B4GALT1 (Beta-1,4-galactosyltransferase 1), Bos taurus

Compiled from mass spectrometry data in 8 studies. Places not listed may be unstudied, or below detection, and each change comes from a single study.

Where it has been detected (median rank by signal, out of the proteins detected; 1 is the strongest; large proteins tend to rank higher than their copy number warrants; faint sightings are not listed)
cottage cheese (microbial community with Bos taurus)	no. 33 of 700 (1 study)
Brie cheese (microbial community with Bos taurus)	no. 57 of 1400 (1 study)
yogurt (microbial community with Bos taurus)	no. 43 of 580 (1 study)
kefir (microbial community with Bos taurus)	no. 37 of 390 (1 study)
sour cream (microbial community with Bos taurus)	no. 47 of 400 (1 study)
milk	no. 78 of 400 (3 studies, 40 to 95)
milk (Bos mutus with Bos taurus)	no. 91 of 410 (1 study)
blood serum	no. 210 of 400 (1 study)
milk somatic cells	no. 460 of 1500 (1 study)
vitreous humor	no. 690 of 1200 (1 study)

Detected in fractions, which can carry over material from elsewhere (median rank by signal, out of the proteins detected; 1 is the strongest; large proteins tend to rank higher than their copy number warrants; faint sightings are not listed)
infant formula, extracellular vesicles	no. 49 of 480 (1 study)
milk, extracellular vesicles	no. 140 of 500 (1 study)

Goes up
small extracellular vesicles isolated by ultracentrifugation from foetal bovine serum | heat inactivation after EV depletion vs no heat inactivation | 2.6× (n=3)